**Equus caballus Proteasome subunit alpha type (PSMA3)**

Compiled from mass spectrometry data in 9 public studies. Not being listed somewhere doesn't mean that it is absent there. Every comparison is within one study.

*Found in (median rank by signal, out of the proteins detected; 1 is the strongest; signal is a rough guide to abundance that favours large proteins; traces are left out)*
- right atrium | rank 470 of 3900 (2 studies, 280 to 660)
- left ventricle | rank 540 of 3600 (2 studies, 310 to 760)
- right ventricle | rank 690 of 4600 (1 study)
- articular cartilage | rank 620 of 3000 (1 study)
- left atrium | rank 620 of 3100 (3 studies, 320 to 700)
- yolk sac fluid | rank 360 of 660 (1 study)
- seminal plasma | rank 330 of 550 (1 study)
- myofibroblasts | rank 810 of 3200 (1 study)
- common digital extensor tendon | rank 1000 of 3800 (1 study)
- superficial digital flexor tendon | rank 1200 of 4600 (1 study)
- deep digital flexor tendon | rank 1100 of 3900 (1 study)
- endometrium | rank 940 of 2000 (1 study)